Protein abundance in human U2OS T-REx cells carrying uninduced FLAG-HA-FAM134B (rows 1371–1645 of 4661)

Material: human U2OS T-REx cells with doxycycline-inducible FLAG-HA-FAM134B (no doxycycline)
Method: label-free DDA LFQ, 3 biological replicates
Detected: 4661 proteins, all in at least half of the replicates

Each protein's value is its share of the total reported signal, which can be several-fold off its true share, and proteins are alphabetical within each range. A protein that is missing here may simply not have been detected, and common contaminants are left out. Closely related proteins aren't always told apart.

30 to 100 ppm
ABHD10 (Palmitoyl-protein thioesterase ABHD10, mitochondrial) [Q9NUJ1]; ACOX1 (Peroxisomal acyl-coenzyme A oxidase 1) [Q15067]; AIFM1 (Apoptosis-inducing factor 1, mitochondrial) [O95831]; ALDH6A1 (Methylmalonate-semialdehyde/malonate-semialdehyde dehydrogenase [acylating], mitochondrial) [Q02252]; AP1B1 (AP-1 complex subunit beta-1) [Q10567]; ARAP3 (Arf-GAP with Rho-GAP domain, ANK repeat and PH domain-containing protein 3) [Q8WWN8]; ARFGAP2 (ADP-ribosylation factor GTPase-activating protein 2) [Q8N6H7]; ARL3 (ADP-ribosylation factor-like protein 3) [P36405].
ARMT1 (Damage-control phosphatase ARMT1) [Q9H993]; ARPC5 (Actin-related protein 2/3 complex subunit 5) [O15511]; ATL2 (Atlastin-2) [Q8NHH9]; ATP1B1 (Sodium/potassium-transporting ATPase subunit beta-1) [P05026]; ATP1B3 (Sodium/potassium-transporting ATPase subunit beta-3) [P54709]; ATP5F1D (ATP synthase F(1) complex subunit delta, mitochondrial) [P30049]; ATP5F1E/ATP5F1EP2 (ATP synthase F(1) complex subunit epsilon, mitochondrial) [P56381]; ATP5IF1 (ATPase inhibitor, mitochondrial) [Q9UII2].
ATP5ME (ATP synthase F(0) complex subunit e, mitochondrial) [P56385]; ATP5MJ (ATP synthase F(0) complex subunit j, mitochondrial) [P56378]; ATXN10 (Ataxin-10) [Q9UBB4]; BPNT1 (3'(2'),5'-bisphosphate nucleotidase 1) [O95861]; BUD31 (Protein BUD31 homolog) [P41223]; C11orf68 (UPF0696 protein C11orf68) [Q9H3H3]; CARM1 (Histone-arginine methyltransferase CARM1) [Q86X55]; CAST (Calpastatin) [P20810].
CDC20 (Cell division cycle protein 20 homolog) [Q12834]; CDK11B (Cyclin-dependent kinase 11B) [P21127]; CDK6 (Cyclin-dependent kinase 6) [Q00534]; CFAP20 (Cilia- and flagella-associated protein 20) [Q9Y6A4]; CHMP1A (Charged multivesicular body protein 1a) [Q9HD42]; CHMP5 (Charged multivesicular body protein 5) [Q9NZZ3]; CIAO2B (Cytosolic iron-sulfur assembly component 2B) [Q9Y3D0]; CIP2A (Protein CIP2A) [Q8TCG1].
CISD1 (CDGSH iron-sulfur domain-containing protein 1) [Q9NZ45]; CLASP1 (CLIP-associating protein 1) [Q7Z460]; CNOT1 (CCR4-NOT transcription complex subunit 1) [A5YKK6]; COMMD2 (COMM domain-containing protein 2) [Q86X83]; COMMD4 (COMM domain-containing protein 4) [Q9H0A8]; COMMD8 (COMM domain-containing protein 8) [Q9NX08]; COMT (Catechol O-methyltransferase) [P21964]; COPG2 (Coatomer subunit gamma-2) [Q9UBF2].
COPZ1 (Coatomer subunit zeta-1) [P61923]; CORO7 (Coronin-7) [P57737]; CPNE1 (Copine-1) [Q99829]; CRABP2 (Cellular retinoic acid-binding protein 2) [P29373]; CRYAB (Alpha-crystallin B chain) [P02511]; CSNK1A1 (Casein kinase I isoform alpha) [P48729]; CSRP2 (Cysteine and glycine-rich protein 2) [Q16527]; CTBP2 (C-terminal-binding protein 2) [P56545].
CTNNBL1 (Beta-catenin-like protein 1) [Q8WYA6]; CTSA (Lysosomal protective protein) [P10619]; CYB5B (Cytochrome b5 type B) [O43169]; CYCS (Cytochrome c) [P99999]; DAGLB (Diacylglycerol lipase-beta) [Q8NCG7]; DARS2 (Aspartate--tRNA ligase, mitochondrial) [Q6PI48]; DCTPP1 (dCTP pyrophosphatase 1) [Q9H773]; DCXR (L-xylulose reductase) [Q7Z4W1].
DDAH1 (N(G),N(G)-dimethylarginine dimethylaminohydrolase 1) [O94760]; DDB2 (DNA damage-binding protein 2) [Q92466]; DDX47 (Probable ATP-dependent RNA helicase DDX47) [Q9H0S4]; DECR1 (2,4-dienoyl-CoA reductase [(3E)-enoyl-CoA-producing], mitochondrial) [Q16698]; DHX30 (ATP-dependent RNA helicase DHX30) [Q7L2E3]; DLGAP5 (Disks large-associated protein 5) [Q15398]; DNAAF5 (Dynein axonemal assembly factor 5) [Q86Y56]; DNM1 (Dynamin-1) [Q05193].
DUSP12 (Dual specificity protein phosphatase 12) [Q9UNI6]; DYNC1LI2 (Cytoplasmic dynein 1 light intermediate chain 2) [O43237]; DYNLL2 (Dynein light chain 2, cytoplasmic) [Q96FJ2]; EDF1 (Endothelial differentiation-related factor 1) [O60869]; EFL1 (Elongation factor-like GTPase 1) [Q7Z2Z2]; EIF1AX/EIF1AY (Eukaryotic translation initiation factor 1A, X-chromosomal) [P47813]; EIF4A2 (Eukaryotic initiation factor 4A-II) [Q14240]; EML4 (Echinoderm microtubule-associated protein-like 4) [Q9HC35].
ENY2 (Transcription and mRNA export factor ENY2) [Q9NPA8]; ERCC6L (DNA excision repair protein ERCC-6-like) [Q2NKX8]; ETHE1 (Persulfide dioxygenase ETHE1, mitochondrial) [O95571]; EXOC7 (Exocyst complex component 7) [Q9UPT5]; FAH (Fumarylacetoacetase) [P16930]; FAHD2A (Oxaloacetate tautomerase FAHD2A, mitochondrial) [Q96GK7]; FAM50A (Protein FAM50A) [Q14320]; FAM91A1 (Protein FAM91A1) [Q658Y4].
FARSA (Phenylalanine--tRNA ligase alpha subunit) [Q9Y285]; FTO (Alpha-ketoglutarate-dependent dioxygenase FTO) [Q9C0B1]; GALK1 (Galactokinase) [P51570]; GBA1 (Lysosomal acid glucosylceramidase) [P04062]; GBE1 (1,4-alpha-glucan-branching enzyme) [Q04446]; GCLC (Glutamate--cysteine ligase catalytic subunit) [P48506]; GCLM (Glutamate--cysteine ligase regulatory subunit) [P48507]; GGH (Gamma-glutamyl hydrolase) [Q92820].
GLRX (Glutaredoxin-1) [P35754]; GNAI2 (Guanine nucleotide-binding protein G(i) subunit alpha-2) [P04899]; GNS (N-acetylglucosamine-6-sulfatase) [P15586]; GPX8 (Probable glutathione peroxidase 8) [Q8TED1]; GSDMD (Gasdermin-D) [P57764]; GTF2F2 (General transcription factor IIF subunit 2) [P13984]; GTF3C3 (General transcription factor 3C polypeptide 3) [Q9Y5Q9]; GYG1 (Glycogenin-1) [P46976].
HADH (Hydroxyacyl-coenzyme A dehydrogenase, mitochondrial) [Q16836]; HBS1L (HBS1-like protein) [Q9Y450]; HIBADH (3-hydroxyisobutyrate dehydrogenase, mitochondrial) [P31937]; HIBCH (3-hydroxyisobutyryl-CoA hydrolase, mitochondrial) [Q6NVY1]; HNRNPA0 (Heterogeneous nuclear ribonucleoprotein A0) [Q13151]; HNRNPAB (Heterogeneous nuclear ribonucleoprotein A/B) [Q99729]; HNRNPC (Heterogeneous nuclear ribonucleoproteins C1/C2) [P07910]; HNRNPDL (Heterogeneous nuclear ribonucleoprotein D-like) [O14979].
HNRNPR (Heterogeneous nuclear ribonucleoprotein R) [O43390]; HSD17B12 (Very-long-chain 3-oxoacyl-CoA reductase) [Q53GQ0]; HSDL2 (Hydroxysteroid dehydrogenase-like protein 2) [Q6YN16]; IGBP1 (Immunoglobulin-binding protein 1) [P78318]; IGF2R (Cation-independent mannose-6-phosphate receptor) [P11717]; ILKAP (Integrin-linked kinase-associated serine/threonine phosphatase 2C) [Q9H0C8]; IQGAP3 (Ras GTPase-activating-like protein IQGAP3) [Q86VI3]; IRGQ (Immunity-related GTPase family Q protein) [Q8WZA9].
JPT2 (Jupiter microtubule associated homolog 2) [Q9H910]; KPNA3 (Importin subunit alpha-4) [O00505]; L2HGDH (L-2-hydroxyglutarate dehydrogenase, mitochondrial) [Q9H9P8]; LANCL1 (Glutathione S-transferase LANCL1) [O43813]; LANCL2 (LanC-like protein 2) [Q9NS86]; LRRC40 (Leucine-rich repeat-containing protein 40) [Q9H9A6]; LTN1 (E3 ubiquitin-protein ligase listerin) [O94822]; LUC7L (Putative RNA-binding protein Luc7-like 1) [Q9NQ29].
LUC7L3 (Luc7-like protein 3) [O95232]; LYPLA1 (Acyl-protein thioesterase 1) [O75608]; M6PR (Cation-dependent mannose-6-phosphate receptor) [P20645]; MAD1L1 (Mitotic spindle assembly checkpoint protein MAD1) [Q9Y6D9]; MAD2L1 (Mitotic spindle assembly checkpoint protein MAD2A) [Q13257]; MAP2K2 (Dual specificity mitogen-activated protein kinase kinase 2) [P36507]; MAPK8 (Mitogen-activated protein kinase 8) [P45983]; MARCKSL1 (MARCKS-related protein) [P49006].
MESD (LRP chaperone MESD) [Q14696]; MLH1 (DNA mismatch repair protein Mlh1) [P40692]; MOGS (Mannosyl-oligosaccharide glucosidase) [Q13724]; MRC2 (C-type mannose receptor 2) [Q9UBG0]; MRPL1 (Large ribosomal subunit protein uL1m) [Q9BYD6]; MRPL11 (Large ribosomal subunit protein uL11m) [Q9Y3B7]; MRPL15 (Large ribosomal subunit protein uL15m) [Q9P015]; MRPL37 (Large ribosomal subunit protein mL37) [Q9BZE1].
MRPL39 (Large ribosomal subunit protein mL39) [Q9NYK5]; MRPL4 (Large ribosomal subunit protein uL4m) [Q9BYD3]; MRPS16 (Small ribosomal subunit protein bS16m) [Q9Y3D3]; MRPS23 (Small ribosomal subunit protein mS23) [Q9Y3D9]; MRPS7 (Small ribosomal subunit protein uS7m) [Q9Y2R9]; MRTO4 (mRNA turnover protein 4 homolog) [Q9UKD2]; MVD (Diphosphomevalonate decarboxylase) [P53602]; MYCBP (c-Myc-binding protein) [Q99417].
MYH14 (Myosin-14) [Q7Z406]; MYO1B (Unconventional myosin-Ib) [O43795]; NAE1 (NEDD8-activating enzyme E1 regulatory subunit) [Q13564]; NAXE (NAD(P)H-hydrate epimerase) [Q8NCW5]; NCKAP1 (Nck-associated protein 1) [Q9Y2A7]; NCOR2 (Nuclear receptor corepressor 2) [Q9Y618]; NDUFA4 (Cytochrome c oxidase subunit NDUFA4) [O00483]; NDUFS1 (NADH-ubiquinone oxidoreductase 75 kDa subunit, mitochondrial) [P28331].
NEDD8 (Ubiquitin-like protein NEDD8) [Q15843]; NEDD8-MDP1 (Magnesium-dependent phosphatase 1) [E9PL57]; NEK7 (Serine/threonine-protein kinase Nek7) [Q8TDX7]; NHLRC2 (NHL repeat-containing protein 2) [Q8NBF2]; NIF3L1 (NIF3-like protein 1) [Q9GZT8]; NIPSNAP2 (Protein NipSnap homolog 2) [O75323]; NIT1 (Deaminated glutathione amidase) [Q86X76]; NOLC1 (Nucleolar and coiled-body phosphoprotein 1) [Q14978].
NT5C2 (Cytosolic purine 5'-nucleotidase) [P49902]; NUDCD2 (NudC domain-containing protein 2) [Q8WVJ2]; NUDT11 (Diphosphoinositol polyphosphate phosphohydrolase 3-beta) [Q96G61]; NUF2 (Kinetochore protein Nuf2) [Q9BZD4]; NUP133 (Nuclear pore complex protein Nup133) [Q8WUM0]; NUP214 (Nuclear pore complex protein Nup214) [P35658]; OGA (Protein O-GlcNAcase) [O60502]; OGFOD1 (Prolyl 3-hydroxylase OGFOD1) [Q8N543].
OSBPL1A (Oxysterol-binding protein-related protein 1) [Q9BXW6]; P3H1 (Prolyl 3-hydroxylase 1) [Q32P28]; PACSIN2 (Protein kinase C and casein kinase substrate in neurons protein 2) [Q9UNF0]; PAGE2/PAGE2B (P antigen family member 2) [Q7Z2X7]; PCLAF (PCNA-associated factor) [Q15004]; PDCD6 (Programmed cell death protein 6) [O75340]; PDCL3 (Phosducin-like protein 3) [Q9H2J4]; PDLIM7 (PDZ and LIM domain protein 7) [Q9NR12].
PDPR (Pyruvate dehydrogenase phosphatase regulatory subunit, mitochondrial) [Q8NCN5]; PGLS (6-phosphogluconolactonase) [O95336]; PIN4 (Peptidyl-prolyl cis-trans isomerase NIMA-interacting 4) [Q9Y237]; PLCG1 (1-phosphatidylinositol 4,5-bisphosphate phosphodiesterase gamma-1) [P19174]; PLIN2 (Perilipin-2) [Q99541]; PODXL (Podocalyxin) [O00592]; POLR2H (DNA-directed RNA polymerases I, II, and III subunit RPABC3) [P52434]; PPM1F (Protein phosphatase 1F) [P49593].
PPP2R5D (Serine/threonine-protein phosphatase 2A 56 kDa regulatory subunit delta isoform) [Q14738]; PREP (Prolyl endopeptidase) [P48147]; PRKAA1 (5'-AMP-activated protein kinase catalytic subunit alpha-1) [Q13131]; PRKAG1 (5'-AMP-activated protein kinase subunit gamma-1) [P54619]; PRRC2C (Protein PRRC2C) [Q9Y520]; PSMD10 (26S proteasome non-ATPase regulatory subunit 10) [O75832]; PSME3IP1 (PSME3-interacting protein) [Q9GZU8]; PSMF1 (Proteasome inhibitor PI31 subunit) [Q92530].
PTCD1 (Pentatricopeptide repeat-containing protein 1, mitochondrial) [O75127]; PTCD3 (Small ribosomal subunit protein mS39) [Q96EY7]; PTGR2 (Prostaglandin reductase 2) [Q8N8N7]; PTP4A2 (Protein tyrosine phosphatase type IVA 2) [Q12974]; PTRHD1 (Putative peptidyl-tRNA hydrolase PTRHD1) [Q6GMV3]; PYCR3 (Pyrroline-5-carboxylate reductase 3) [Q53H96]; QDPR (Dihydropteridine reductase) [P09417]; QNG1 (Queuosine 5'-phosphate N-glycosylase/hydrolase) [Q5T6V5].
RAB18 (Ras-related protein Rab-18) [Q9NP72]; RAB34 (Ras-related protein Rab-34) [Q9BZG1]; RAB35 (Ras-related protein Rab-35) [Q15286]; RAB3GAP1 (Rab3 GTPase-activating protein catalytic subunit) [Q15042]; RANBP3 (Ran-binding protein 3) [Q9H6Z4]; RAP1GDS1 (Rap1 GTPase-GDP dissociation stimulator 1) [P52306]; RAVER1 (Ribonucleoprotein PTB-binding 1) [Q8IY67]; RB1 (Retinoblastoma-associated protein) [P06400].
RBM27 (RNA-binding protein 27) [Q9P2N5]; RBM39 (RNA-binding protein 39) [Q14498]; RBX1 (E3 ubiquitin-protein ligase RBX1) [P62877]; RCN2 (Reticulocalbin-2) [Q14257]; RFC3 (Replication factor C subunit 3) [P40938]; RIC8A (Chaperone Ric-8A) [Q9NPQ8]; RMDN1 (Regulator of microtubule dynamics protein 1) [Q96DB5]; RNF114 (E3 ubiquitin-protein ligase RNF114) [Q9Y508].
RNF20 (E3 ubiquitin-protein ligase BRE1A) [Q5VTR2]; RPAP3 (RNA polymerase II-associated protein 3) [Q9H6T3]; S100A6 (Protein S100-A6) [P06703]; SAMHD1 (Deoxynucleoside triphosphate triphosphohydrolase SAMHD1) [Q9Y3Z3]; SEC16A (Protein transport protein Sec16A) [O15027]; SEC23B (Protein transport protein Sec23B) [Q15437]; SEC24B (Protein transport protein Sec24B) [O95487]; SERPINB6 (Serpin B6) [P35237].
SLC25A24 (Mitochondrial adenyl nucleotide antiporter SLC25A24) [Q6NUK1]; SLC4A1AP (Kanadaptin) [Q9BWU0]; SMAP (Small acidic protein) [O00193]; SNRPB2 (U2 small nuclear ribonucleoprotein B'') [P08579]; SNRPE (Small nuclear ribonucleoprotein E) [P62304]; SNRPG/SNRPGP15 (Small nuclear ribonucleoprotein G) [P62308]; SNW1 (SNW domain-containing protein 1) [Q13573]; SNX1 (Sorting nexin-1) [Q13596].
SNX5 (Sorting nexin-5) [Q9Y5X3]; SPCS2 (Signal peptidase complex subunit 2) [Q15005]; SQSTM1 (Sequestosome-1) [Q13501]; SRP19 (Signal recognition particle 19 kDa protein) [P09132]; STRN (Striatin) [O43815]; STUB1 (E3 ubiquitin-protein ligase CHIP) [Q9UNE7]; SUMF2 (Inactive C-alpha-formylglycine-generating enzyme 2) [Q8NBJ7]; SUPT6H (Transcription elongation factor SPT6) [Q7KZ85].
TACO1 (Translational activator of cytochrome c oxidase 1) [Q9BSH4]; TBCE (Tubulin-specific chaperone E) [Q15813]; TECR (Very-long-chain enoyl-CoA reductase) [Q9NZ01]; TFAM (Transcription factor A, mitochondrial) [Q00059]; TFG (Protein TFG) [Q92734]; THOP1 (Thimet oligopeptidase) [P52888]; THUMPD1 (THUMP domain-containing protein 1) [Q9NXG2]; TIMM50 (Mitochondrial import inner membrane translocase subunit TIM50) [Q3ZCQ8].
TJP2 (Tight junction protein 2) [Q9UDY2]; TMEM109 (Voltage-gated monoatomic cation channel TMEM109) [Q9BVC6]; TMEM43 (Transmembrane protein 43) [Q9BTV4]; TNKS1BP1 (182 kDa tankyrase-1-binding protein) [Q9C0C2]; TOR1AIP1 (Torsin-1A-interacting protein 1) [Q5JTV8]; TRMT1 (tRNA (guanine(26)-N(2))-dimethyltransferase) [Q9NXH9]; TRMT5 (tRNA (guanine(37)-N(1))-methyltransferase) [Q32P41]; TSR1 (Pre-rRNA-processing protein TSR1 homolog) [Q2NL82].
TTC1 (Tetratricopeptide repeat protein 1) [Q99614]; TTC4 (Tetratricopeptide repeat protein 4) [O95801]; TUBA1A (Tubulin alpha-1A chain) [Q71U36]; TXNDC12 (Thioredoxin domain-containing protein 12) [O95881]; TXNDC9 (Thioredoxin domain-containing protein 9) [O14530]; U2SURP (U2 snRNP-associated SURP motif-containing protein) [O15042]; UBE2E1 (Ubiquitin-conjugating enzyme E2 E1) [P51965]; UBE2R2 (Ubiquitin-conjugating enzyme E2 R2) [Q712K3].
UBE2T (Ubiquitin-conjugating enzyme E2 T) [Q9NPD8]; UBQLN4 (Ubiquilin-4) [Q9NRR5]; UBR5 (E3 ubiquitin-protein ligase UBR5) [O95071]; UQCRQ (Cytochrome b-c1 complex subunit 8) [O14949]; VPS4A (Vacuolar protein sorting-associated protein 4A) [Q9UN37]; WBP2 (WW domain-binding protein 2) [Q969T9]; WDHD1 (WD repeat and HMG-box DNA-binding protein 1) [O75717]; WDR5 (WD repeat-containing protein 5) [P61964].
YTHDF1 (YTH domain-containing family protein 1) [Q9BYJ9]; ZC3H15 (Zinc finger CCCH domain-containing protein 15) [Q8WU90]; ZRANB2 (Zinc finger Ran-binding domain-containing protein 2) [O95218].